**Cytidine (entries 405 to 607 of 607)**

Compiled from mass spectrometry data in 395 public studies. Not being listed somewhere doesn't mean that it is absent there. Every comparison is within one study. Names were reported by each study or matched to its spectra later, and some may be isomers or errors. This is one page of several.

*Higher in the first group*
* primary astrocytes cultured from cortex and hippocampus of postnatal wild-type mice; IL-1α plus S3QEL1.2 vs IL-1α alone: 1.9x (n=4)
* blood plasma of patients with stable angina after percutaneous coronary intervention; recurrent angina vs angina-free at 9 months after PCI: 1.5x (n=210)
* blood plasma of male C57BL/6 mice; high-fat diet for 10 weeks vs chow diet, both in adult mice: 1.5x (n=10)
* serum of adult male C57BL/6J mice; ozone vs air exposure, both on normal drinking water: 1.7x (n=8)
* serum of adult mice; TgLC vs TgL mice after tamoxifen, both fed: 2.7x (n=4)
* serum of adult mice; fasted vs fed in TgL mice after tamoxifen: 2.7x (n=4)
* serum of adult humans with gallstone disease vs serum of adult humans; gallstone disease with Liver-Gallbladder Damp-Heat syndrome vs healthy: 1.6x (n=28)
* bone marrow-derived macrophages from mice; heat-killed vs live E. coli (MOI 25, 18 h): 2.4x (n=3)
* human iPSC-derived brain organoids; PTEN, TP53, CDKN2A and CDKN2B knockout vs wild type, both 1 month old: 2x (n=5)
* human iPSC-derived brain organoids; PTEN, TP53, CDKN2A and CDKN2B knockout vs wild type, both 4 months old: 1.8x (n=5)
* bronchoalveolar lavage fluid of adult male C57BL/6 mice; bleomycin (1 week) vs saline: 3.7x (n=6)
* bronchoalveolar lavage fluid of adult male C57BL/6 mice; bleomycin (2 weeks) vs saline: 2.5x (n=6)
* human BT-474 breast cancer cells (intracellular metabolites); 40 uM Fasnall vs untreated: 2.6x (n=3)
* human BT-474 breast cancer cells (intracellular metabolites); 40 uM Fasnall plus 5 mM dimethylmalonate vs 40 uM Fasnall alone: 1.8x (n=3)
* culture medium of human Caco-2 cells; 200 nM Bxa protein vs buffer control: 1.9x (n=3)
* in vitro differentiated CD4+ T cells from wild-type C57BL/6 mice; Th17 conditions vs no added cytokines, wild type: 4.6x (n=3)
* activated splenic naive CD8+ T cells from male C57BL/6J mice, cultured with anti-CD3, anti-CD28 and IL-2 for 24 h; G6pd knockout vs G6pd control: 23x (n=3)
* cecal contents of adult C57BL/6 mice; streptomycin treatment vs untreated: 21x (n=4)
* cecal contents of 129S1/SvImJ mice; vancomycin vs placebo, both on high-fat diet: 2.4x (n=4)
* cecal contents of C57BL/6J mice; vancomycin vs placebo, both on high-fat diet: 2.7x (n=4)
* cecal content of cefoperazone-treated adult C57BL/6 mice; 30 h after C. difficile challenge vs before challenge: 2.5x (n=7)
* fresh cerebrospinal fluid of CD-1 mice vs fresh cerebrospinal fluid of adult CD-1 mice; embryonic (E14.5) CSF vs adult male CSF, both fresh: 2.3x (n=4)
* colon tissue of adult wild-type C57BL/6 mice; DSS colitis vs untreated, in wild-type mice: 1.6x (n=5)
* colon tissue of adult Acod1-/- C57BL/6 mice; Citrobacter rodentium infection vs untreated, in Acod1-/- mice: 2.7x (n=5)
* colon tissue of adult Acod1-/- C57BL/6 mice vs colon tissue of adult wild-type C57BL/6 mice; Acod1 knockout vs wild type, both infected with Citrobacter rodentium: 1.6x (n=5)
* trophozoite-stage Plasmodium falciparum 3D7 parasites in cultured human red blood cells; MMV000073 vs DMSO: 1.5x (n=4)
* trophozoite-stage Plasmodium falciparum 3D7 parasites in cultured human red blood cells; MMV397264 vs DMSO: 1.9x (n=4)
* trophozoite-stage Plasmodium falciparum 3D7 parasites in cultured human red blood cells; OSM-S-313 vs DMSO: 2x (n=4)
* Saccharomyces cerevisiae cells grown in synthetic complete medium; histone H3 H113N mutant vs wild type: 2.7x (n=5)
* spent medium from axenic Phaeodactylum tricornutum cultures; 12 days vs 0 days after inoculation: 22x (n=4)
* Veillonella parvula cells grown anaerobically in SK medium; lactate plus nitrate vs nitrate alone: 2.3x (n=3)
* met6 knockout Saccharomyces cerevisiae CEN.PK cells; 2 h methionine removal vs 0 h (methionine-supplemented): 1.8x (n=3)
* met6 knockout Saccharomyces cerevisiae CEN.PK cells; 4 h methionine removal vs 0 h (methionine-supplemented): 22x (n=3)
* met6 knockout Saccharomyces cerevisiae CEN.PK cells; 15 h methionine removal vs 0 h (methionine-supplemented): 3.9x (n=3)
* SAM1 SAM2 double-knockout Saccharomyces cerevisiae cells (CEN.PK); 2 h after SAM withdrawal vs 0 h: 2.1x (n=3)
* SAM1 SAM2 double-knockout Saccharomyces cerevisiae cells (CEN.PK); 4 h after SAM withdrawal vs 0 h: 5.4x (n=3)
* SAM1 SAM2 double-knockout Saccharomyces cerevisiae cells (CEN.PK); 6 h after SAM withdrawal vs 0 h: 4.7x (n=3)
* anaerobic liquid cultures of Eggerthella lenta (cells and medium); 48 h vs 6 h of growth in Mega-R medium: 1.7x (n=3)
* whole zebrafish embryos at 48 h post-fertilization; 5 nM rotenone vs vehicle (DMSO): 2.9x (n=3)
* culture supernatant of human A+ erythrocyte cultures; Babesia divergens infection vs uninfected: 55x (n=5)
* stool of people with primary Clostridioides difficile infection; week 4 vs week 1 after diagnosis: 2.2x (n=36)
* feces of infants and young children; age 2 months vs birth: 4.5x (n=40)
* feces of infants and young children; age 6 months vs birth: 3.1x (n=40)
* feces of infants and young children; age 24 months vs birth: 2.4x (n=40)
* feces of AOM/DSS-treated C57BL/6 mice with a humanized gut microbiome; ketogenic diet vs standard diet: 2.6x (n=8)
* gastrocnemius muscle of 4-month-old male C57BL/6J mice; 48 h fasting vs control: 2.6x (n=4)
* gastrocnemius muscle of 4-month-old male C57BL/6J mice; Lewis lung carcinoma tumor-bearing vs control: 1.6x (n=4)
* human HCT-116 colorectal cancer cells; MGB32 (24 h) vs untreated: 2x (n=4)
* hearts of aged (24-month-old) male C57BL/6J mice; LPS (1 mg/kg, 18 h) vs sham control: 3.2x (n=5)
* hearts of young adult (10-week-old) male C57BL/6J mice; LPS (3 mg/kg, 18 h) vs sham control: 2.5x (n=6)
* heart of male C57BL/6NCrl mice; 24-month-old vs 3-month-old: 1.7x (n=7)
* culture medium of human HT-29 cells; 200 nM Bxa protein vs buffer control: 2.8x (n=3)
* MACS-purified trophozoite-stage Plasmodium falciparum-infected red blood cells from culture; atovaquone (10x IC50, 2.5 h) vs untreated: 1.5x (n=3)
* magnetically purified Plasmodium falciparum 3D7 trophozoite-infected human red blood cells vs uninfected human red blood cells; P. falciparum-infected vs uninfected red blood cells, both untreated: 180x (n=3, technical repeats)
* purified 3D7 Plasmodium falciparum-infected human red blood cells; halofuginone (10x IC50, 2.5 h) vs no drug: 1.6x (n=3)
* purified 3D7 Plasmodium falciparum-infected human red blood cells; MMV1081413 (10x IC50, 2.5 h) vs no drug: 1.5x (n=3)
* purified 3D7 Plasmodium falciparum-infected human red blood cells; TCMDC-124553 (10x IC50, 2.5 h) vs no drug: 1.5x (n=3)
* MACS-purified Plasmodium falciparum 3D7 infected human red blood cells at about 24 h post-invasion; artemisinin vs DMSO control: 2.2x (n=9)
* intestinal epithelial cells from the proximal small intestine of adult Dars2 fl/fl mice; Dars2 knockout vs control, both Dars2 fl/fl mice given tamoxifen: 1.9x (n=8)
* human JHOC5 ovarian cancer cells with doxycycline-inducible FDX2 knockout; FDX2 loss (doxycycline withdrawal for 5 days) vs FDX2 expressed (with doxycycline): 1.6x (n=4)
* human K562 cells; GF109203X (5 µM, 6 days) vs vehicle, both in 2000 nM folic acid: 2.8x (n=4)
* human K562 cells; GF109203X (5 µM, 6 days) vs vehicle, both in 100 nM folic acid: 5.6x (n=4)
* kidney of adult male C57BL/6 mice; ischemia-reperfusion injury vs sham: 4.1x (n=4)
* human Kuramochi ovarian cancer cells, drug-naive parental; olaparib (320 uM, 24 h) vs untreated: 3.9x (n=3)
* human Kuramochi ovarian cancer cells adapted to 320 uM olaparib vs human Kuramochi ovarian cancer cells, drug-naive parental; olaparib-resistant (T320) vs drug-naive parental, both off drug: 3.6x (n=3)
* whole 5 dpf zebrafish larvae (pools of 10); CID661578 (10 µM, 24 h) vs DMSO: 1.6x (n=6)
* left ventricular myocardium of human hearts; ischemic cardiomyopathy vs donor, males: 6.7x (n=7)
* left ventricular myocardium of human hearts; dilated cardiomyopathy vs donor, males: 3.6x (n=7)
* liver of mice; chronic 1% CCl4 vs olive oil control: 3.5x (n=6)
* liver of mice; chronic 5% CCl4 vs olive oil control: 6.5x (n=6)
* liver of mice; chronic 10% CCl4 vs olive oil control: 6.3x (n=6)
* liver of mice; acute 1% CCl4 vs olive oil control: 4.2x (n=6)
* liver of mice; acute 5% CCl4 vs olive oil control: 8.8x (n=6)
* liver of adult female BALB/c mice; 4T1 breast cancer (14 days) vs sham, in wild type: 2.8x (n=5)
* liver of adult female BALB/c mice; 4T1 breast cancer (14 days) vs sham, in Nnmt knockout: 3.1x (n=5)
* mouse erythroleukemia (MEL) cells in culture; 100 nM folic acid for 4 days vs 2,000 nM folic acid: 2.2x (n=4)
* mouse erythroleukemia (MEL) cells in culture; 100 nM folic acid for 6 days vs 2,000 nM folic acid: 4.7x (n=3)
* mouse erythroleukemia (MEL) cells in culture; 100 nM folic acid for 8 days vs 2,000 nM folic acid: 5.2x (n=3)
* mouse erythroleukemia (MEL) cells; GF109203X vs vehicle, both at 2000 nM folic acid: 38x (n=4)
* mouse erythroleukemia (MEL) cells; GF109203X vs vehicle, both at 100 nM folic acid: 37x (n=4)
* human NCI/ADR-RES cancer cells; MITOx30 (25 µM, 12 h) vs vehicle: 2x (n=4)
* LPS-primed murine peritoneal macrophages sorted by flow cytometry; engulfing apoptotic cells vs unexposed: quantified only in engulfing (n=3)
* human A+ erythrocyte cultures (pellets); Babesia divergens infection vs uninfected: 130x (n=3)
* leukodepleted packed red blood cells from healthy adult donors in ACD-A/AS-3 additive solution, cold-stored; 42 days of cold storage vs 1 day: 5.6x (n=6)
* human SEM leukemia cells expressing RFP; 50 uM BCS for 14 days vs vehicle, in RFP-expressing cells: 3.2x (n=3)
* human SEM leukemia cells; pyruvate and uridine supplementation vs none, both with 50 uM BCS: 24x (n=3)
* human SEM leukemia cells; pyruvate and uridine vs vehicle: 21x (n=3)
* lower small intestine contents of adult C57BL/6 mice; streptomycin treatment vs untreated: 3x (n=4)
* CD11b-positive macrophages isolated from spleen of female mice; Berkeley sickle cell disease vs wild type: 1.9x (n=10)
* interstitial fluid of orthotopic KPC FC1245 pancreatic tumors in C57BL/6J mice; Cda CRISPR knockout (sgCda) vs non-targeting control (sgNT): 2.1x (n=10)
* whole Caenorhabditis elegans worms; fasting for 4 hours vs fed ad libitum: 2.7x (n=3)

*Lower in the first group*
* mouse 3T3-L1 cells; MDI differentiation day 8 vs undifferentiated: 1.7x (n=3)
* human A375 melanoma cells; ranolazine vs no ranolazine in vemurafenib-resistant cells: 10x (n=4)
* biofilms of Escherichia coli grown for 72 h in CFA medium; 0.15% MgSO4 vs 0.01% MgSO4: 2.1x (n=5)
* biofilms of Escherichia coli grown for 72 h in CFA medium; 0.25% MgSO4 vs 0.01% MgSO4: 1.9x (n=5)
* biofilms of Escherichia coli grown for 72 h in CFA medium; 0.40% MgSO4 vs 0.01% MgSO4: 2.1x (n=5)
* biofilms of Escherichia coli grown for 72 h in CFA medium; 0.50% MgSO4 vs 0.01% MgSO4: 2.3x (n=5)
* whole blood of human donors; maple syrup urine disease vs healthy control: 5.3x (n=3)
* blood plasma of Malian individuals infected with Plasmodium falciparum; febrile malaria in transmission season vs asymptomatic infection at end of dry season: 1.7x (n=12)
* plasma of young adult volunteers; immediately after 90-minute run vs before run: 3.3x (n=19)
* plasma of young adult volunteers; 60 min after 90-minute run vs before run: 2.5x (n=19)
* plasma of adult mice; Dp16-2xIfnrs vs wild type: 1.7x (n=10)
* serum of adult mice; chronic 1% CCl4 vs olive oil control: 1.9x (n=6)
* serum of adult mice; chronic 5% CCl4 vs olive oil control: 2.5x (n=6)
* serum of adult mice; chronic 10% CCl4 vs olive oil control: 3x (n=6)
* serum of adult mice; acute 5% CCl4 (single dose) vs olive oil control: 2.2x (n=6)
* serum of patients tested for SARS-CoV-2; mild COVID-19 vs SARS-CoV-2 negative: 1.8x (n=17)
* serum of male mice; HCT-116 xenograft (vehicle) vs healthy mice: 41x (n=5)
* serum of male C57BL/6 STAM-model mice at 7 weeks of age; STZ plus high-fat diet (STAM) vs control at 7 weeks of age: 1.9x (n=5)
* serum of male C57BL/6 STAM-model mice at 10 weeks of age; STZ plus high-fat diet (STAM) vs control at 10 weeks of age: 1.8x (n=5)
* bone marrow-derived macrophages from mice, cultured with L929-conditioned medium; LPS priming and ATP stimulation vs untreated: 2.3x (n=4)
* bone marrow-derived macrophages from C57BL/6J mice; IL-4 (20 ng/ml, 16 h) vs untreated, in wild-type: 5.2x (n=4)
* OT-I CD8+ T cells from mouse spleen and lymph nodes, activated in culture with anti-CD3 and anti-CD28; GOT1 knockout vs wild type, activated for 24 h: 3.1x (n=3)
* cecal contents of 129S1/SvImJ mice; metronidazole vs placebo, both on high-fat diet: 5.7x (n=4)
* cecal contents of 129S6/SvEvTac mice; metronidazole vs placebo, both on high-fat diet: 12x (n=4)
* cecal contents of 129S6/SvEvTac mice; vancomycin vs placebo, both on high-fat diet: 2.8x (n=4)
* cecal contents of C57BL/6J mice; metronidazole vs placebo, both on high-fat diet: 7.9x (n=4)
* cecal contents of adult male Swiss Webster mice; five-member bacterial community vs germ-free: 2x (n=9)
* cecal contents of adult male Swiss Webster mice; Bacteroides thetaiotaomicron mono-colonization vs germ-free: 1.7x (n=4)
* cecal contents of adult male Swiss Webster mice; Clostridium sporogenes mono-colonization vs germ-free: 3.1x (n=4)
* cecal contents of adult male Swiss Webster mice; conventional microbiota vs germ-free: 4.3x (n=3)
* cecum content of 12-week-old mice; simplified microbiota colonization vs germ-free: 2.1x (n=8)
* cecum content of 12-week-old mice; SPF microbiota colonization vs germ-free: 2.8x (n=7)
* luminal contents of the cecum of C57BL/6 mice; amoxicillin vs vehicle: 5.8x (n=6)
* cecal contents of BALB/c mice colonized with a 14-member synthetic human gut microbiota vs cecal contents of germ-free BALB/c mice; 14SM colonization vs germ-free, both on fiber-free diet: 6.7x (n=4)
* cecal contents of BALB/c mice colonized with a 14-member synthetic human gut microbiota vs cecal contents of germ-free BALB/c mice; 14SM colonization vs germ-free, both on fiber-rich diet: 5.2x (n=4)
* cerebellum of male and female C57BL/6NCrl mice; 16 weeks vs 3 weeks old: 3.6x (n=16)
* cerebellum of male and female C57BL/6NCrl mice; 59 weeks vs 16 weeks old: 2.8x (n=16)
* cerebral cortex of male and female C57BL/6NCrl mice; 16 weeks vs 3 weeks old: 1.6x (n=16)
* cerebrospinal fluid of adult NOD-SCID mice; CNS leukemia vs healthy control: 2.8x (n=4)
* luminal contents of the colon of C57BL/6 mice; amoxicillin vs vehicle: 2.9x (n=5)
* trophozoite-stage Plasmodium falciparum 3D7 parasites in cultured human red blood cells; atovaquone vs DMSO: 1.6x (n=4)
* culture supernatant of Clostridium innocuum grown anaerobically in modified BHI broth vs uninoculated modified BHI broth processed like culture supernatants; Clostridium innocuum culture vs uninoculated medium: 2.8x (n=4)
* culture supernatant of Bacteroides caecimuris grown anaerobically in modified BHI broth vs uninoculated modified BHI broth processed like culture supernatants; Bacteroides caecimuris culture vs uninoculated medium: 2.8x (n=4)
* culture supernatant of Lactobacillus reuteri grown anaerobically in modified BHI broth vs uninoculated modified BHI broth processed like culture supernatants; Limosilactobacillus reuteri culture vs uninoculated medium: 2.9x (n=4)
* culture supernatant of Enterococcus faecalis grown anaerobically in modified BHI broth vs uninoculated modified BHI broth processed like culture supernatants; Enterococcus faecalis culture vs uninoculated medium: 2.5x (n=4); this study has 3 more such comparisons
* culture medium conditioned by activated mouse OT-I CD8+ T cells vs cell culture medium without cells, incubated for 30 h; medium after 30 h of activated T cell culture vs blank medium at 30 h: 7x (n=3)
* culture medium conditioned by activated mouse OT-I CD8+ T cells vs cell culture medium without cells, incubated for 48 h; medium after 48 h of activated T cell culture vs blank medium at 48 h: 11x (n=3)
* complete vascular smooth muscle cell growth medium vs complete vascular smooth muscle cell growth medium, not exposed to cells; medium conditioned 24 h by pulmonary artery smooth muscle cells vs fresh growth medium: 3.5x (n=3)
* supragingival dental plaque from caries-free adults; 12 weeks of arginine or fluoride toothpaste vs baseline, caries-free: 1.8x (n=20)
* supragingival dental plaque from caries-active adults; 12 weeks of arginine or fluoride toothpaste vs baseline, caries-active: 2.5x (n=10)
* luminal contents of the distal small intestine of C57BL/6 mice; amoxicillin vs vehicle: 1.8x (n=6)
* esophageal mucosa tissue from people with or without esophageal squamous cell carcinoma; early stage ESCC tumour vs normal tissue: 2.5x (n=16)
* feces of germ-free C57BL/6 mice; Bacteroides acidifaciens colonization vs germ-free: 12x (n=4)
* feces of germ-free C57BL/6 mice; Clostridia consortium colonization vs germ-free: 2.1x (n=4)
* feces of germ-free C57BL/6 mice; Escherichia coli colonization vs germ-free: 19x (n=3)
* feces of adult male Swiss Webster mice; conventional microbiota vs germ-free: 9.4x (n=3)
* feces of adult male Swiss Webster mice; Bacteroides thetaiotaomicron mono-colonization vs germ-free: 1.7x (n=4)
* feces of adult male Swiss Webster mice; Clostridium sporogenes mono-colonization vs germ-free: 3.2x (n=4)
* feces of adult male Swiss Webster mice; Citrobacter portucalensis mono-colonization vs germ-free: 2.9x (n=8)
* stool of mice; 7 Gy irradiation vs not irradiated, both after saline infusion: 3.8x (n=4)
* stool of mice; 8 Gy irradiation vs not irradiated, both after saline infusion: 2.2x (n=4)
* human feces; colorectal cancer vs healthy controls: 2x (n=30)
* feces of adult humans; Crohn disease vs healthy controls: 2.4x (n=16)
* feces of female C57BL/6J mice bearing subcutaneous tumors; high-cellulose purified diet vs low-fiber purified diet, both with anti-PD-1: 2.1x (n=6)
* feces of female C57BL/6J mice bearing subcutaneous tumors; high-cellulose purified diet with 1.9% inulin vs low-fiber purified diet, both with anti-PD-1: 1.7x (n=6)
* feces of female C57BL/6J mice bearing subcutaneous tumors; high-cellulose purified diet with 8% inulin vs low-fiber purified diet, both with anti-PD-1: 1.8x (n=6)
* feces of adult male C57BL/6 mice; Altered Schaedler flora colonization vs germ-free: 4.7x (n=6)
* feces of adult male C57BL/6 mice; specific pathogen free microbiota vs germ-free: 2.8x (n=6)
* feces of adult C57BL/6 mice; Altered Schaedler Flora colonization vs germ-free: 6.1x (n=7)
* feces of adult C57BL/6 mice; specific-pathogen-free microbiota vs germ-free: 3x (n=6)
* neurosphere cultures of primary glioblastoma cells from mice; mutant IDH1 (NPAI) vs NPA: 4x (n=4)
* hippocampus of adult female Sprague-Dawley rats; nicotine plus oral contraceptives vs nicotine alone: 2.5x (n=8)
* hippocampus of adult female Sprague-Dawley rats; oral contraceptives vs saline: 2.3x (n=8)
* HY19636 mouse pancreatic ductal adenocarcinoma cells; DON vs untreated: 8.1x (n=3)
* HY19636 mouse pancreatic ductal adenocarcinoma cells; DRP-104 vs untreated: 5x (n=3)
* postmortem inferior temporal gyrus (Brodmann area 20) of older adults; FXTAS vs control: 2.6x (n=15)
* human K562 cells; 1000 nM methotrexate (24 h) vs vehicle: 1.6x (n=10)
* human K562 cells cultured in RPMI; 100 nM folic acid vs 2,000 nM folic acid (6 days): 2x (n=4)
* human K562 cells; 100 nM vs 2000 nM folic acid for 48 h: 1.8x (n=3)
* human K562 cells; 50 nM vs 2000 nM folic acid for 48 h: 2.4x (n=3)
* human K562 cells; 20 nM vs 2000 nM folic acid for 48 h: 2.3x (n=3)
* human K562 cells; 0 nM vs 2000 nM folic acid for 48 h: 2.9x (n=3)
* Fh1 floxed mouse kidney epithelial cells expressing Cas9; Fh1 knockout vs Fh1 floxed, both with Cas9 only: 1.9x (n=3)
* liver of adult male C57BL/6 mice; high-fat diet vs chow diet: 1.9x (n=4)
* liver of adult male and female C57BL/6J mice; high-fat diet with 1.5% BHA vs high-fat diet alone: 2x (n=14)
* human OVCAR-5 cells; carboplatin-resistant vs parental: 3.3x (n=3)
* donated human platelet concentrates in plasma; 4 °C with agitation vs 22 °C with agitation, day 7 of storage: 9.6x (n=8)
* donated human platelet concentrates in plasma; 4 °C with agitation vs 22 °C with agitation, day 14 of storage: 6.1x (n=8)
* donated human platelet concentrates in plasma; 4 °C without agitation vs 22 °C with agitation, day 7 of storage: 11x (n=8)
* donated human platelet concentrates in plasma; 4 °C without agitation vs 22 °C with agitation, day 14 of storage: 18x (n=8)
* suspended particulate matter from the North Pacific Subtropical Gyre collected on 0.2 um filters; anticyclonic vs cyclonic eddy center, 10 m below deep chlorophyll maximum: 1.9x (n=3)
* spleen of mice; 7 Gy irradiation vs not irradiated, both saline-infused: 4.4x (n=4)
* spleen of mice; 8 Gy irradiation vs not irradiated, both saline-infused: 3.2x (n=4)
* spleen of mice; 9 Gy irradiation vs not irradiated, both saline-infused: 3.5x (n=4)
* spleen of mice; 10 Gy irradiation vs not irradiated, both saline-infused: 3.8x (n=4); this study has 3 more such comparisons
* urine of 12-week-old mice; SPF microbiota colonization vs germ-free: 3.9x (n=7)
* uterine fluid of Holstein dairy cows; cows with metritis vs matched cows without metritis, on the day of metritis diagnosis: 2.5x (n=52)
* whole adult Drosophila melanogaster flies; males vs females, both 5 days old: 2.2x (n=3)

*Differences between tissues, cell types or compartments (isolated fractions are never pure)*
* Mus musculus blood plasma; portal vein plasma vs cardiac plasma, both on chow diet: 2x lower (n=8)
* gastrointestinal tract samples of dogs; ileum vs duodenum: 18x lower (n=6)
* intestinal contents of healthy adult dogs; ileum vs duodenum: 18x lower (n=6)
* Mus musculus; kidney vs liver: 3.2x higher (n=3)
* Mus musculus; kidney vs heart: 4.2x lower (n=8)
* Mus musculus interstitial fluid; kidney vs heart interstitial fluid: 39x lower (n=8)
* Mus musculus; liver vs kidney: 4.8x lower (n=3)
* Mus musculus; liver vs heart: 13x lower (n=8)
* Mus musculus interstitial fluid; liver vs heart interstitial fluid: 170x lower (n=8)
* Mus musculus; lung vs heart: 2.8x lower (n=7)
* Mus musculus interstitial fluid; lung vs heart interstitial fluid: 4.6x lower (n=8)
* brain regions of 92-week-old wild-type C57BL/6N mice; olfactory bulb vs cerebral cortex: 2.3x higher (n=15)
* suspended particulate matter from the North Pacific Subtropical Gyre collected on 0.2 um filters; 175 m vs deep chlorophyll maximum: 3.4x lower (n=33)
* Mus musculus; tumor interstitial fluid vs plasma: 2.9x higher (n=14)